# UL16 binding protein 1 (Ulbp1), Mus musculus [D2CKI9]

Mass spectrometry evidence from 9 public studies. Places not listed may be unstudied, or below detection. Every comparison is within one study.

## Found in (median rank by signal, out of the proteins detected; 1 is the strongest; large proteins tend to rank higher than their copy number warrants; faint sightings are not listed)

NIH-3T3 cells  no. 2500 of 6800 (1 study)
mast cells  no. 3500 of 6600 (1 study)
cytotoxic T cells  no. 4200 of 6000 (1 study)

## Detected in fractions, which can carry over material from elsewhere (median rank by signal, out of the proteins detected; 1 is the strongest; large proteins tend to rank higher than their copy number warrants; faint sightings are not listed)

B16-F1R2 cells, extracellular vesicles  no. 420 of 1500 (1 study)

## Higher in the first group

FOXK1 overexpression vs empty vector, non-stimulated — primary CD4+ T cells from mice transduced with a Foxk1 vector vs primary CD4+ T cells from mice transduced with an empty vector — 1.6× (n=4)
FOXK1 overexpression vs empty vector, both activated with CD3/CD28 for 24 h — primary CD4+ T cells from mice transduced with a Foxk1 vector vs primary CD4+ T cells from mice transduced with an empty vector — 1.9× (n=4)
FOXK1 overexpression vs empty vector, both activated with CD3/CD28 for 48 h — primary CD4+ T cells from mice transduced with a Foxk1 vector vs primary CD4+ T cells from mice transduced with an empty vector — 1.7× (n=4)
CD3/CD28 activation for 24 h vs non-stimulated, empty vector — primary CD4+ T cells from mice transduced with an empty vector — 2.2× (n=4)
CD3/CD28 activation for 48 h vs non-stimulated, empty vector — primary CD4+ T cells from mice transduced with an empty vector — 4× (n=4)
CD3/CD28 stimulation for 48 h vs not stimulated, Foxk1 knockout — CD8+ T cells from wild-type mice — quantified only in KO 48 h (n=4)
IL-4 vs untreated — cultured primary mouse mast cells — 3.3× (n=4)
IgE and IL-4 vs untreated — cultured primary mouse mast cells — 3.5× (n=4)
IL-4 and IL-33 vs untreated — cultured primary mouse mast cells — 2.5× (n=4)
IgE, IL-4 and IL-33 vs untreated — cultured primary mouse mast cells — 1.9× (n=4)
low arginine vs normal arginine medium, both with DMSO — mouse MBEC4 brain microvascular endothelial cells — 2.5× (n=3)
low arginine vs normal arginine medium, both with GCN2iB — mouse MBEC4 brain microvascular endothelial cells — 2.5× (n=3)

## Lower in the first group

Ybx1 shRNA knockdown vs non-targeting shRNA — mouse Ba/F3 pro-B cells expressing JAK2 V617F — 1.7× (n=4)
Usp30 knockout vs wild type, IL-2 maintained — in vitro activated cytotoxic T lymphocytes from mouse, maintained in IL-2 — 2.2× (n=4)
cycloheximide vs none, during 4.5 h anti-CD3 restimulation, Usp30 knockout — in vitro activated cytotoxic T lymphocytes from mouse, maintained in IL-2 — 3.4× (n=4)
IgE and IL-33 vs untreated — cultured primary mouse mast cells — 1.7× (n=4)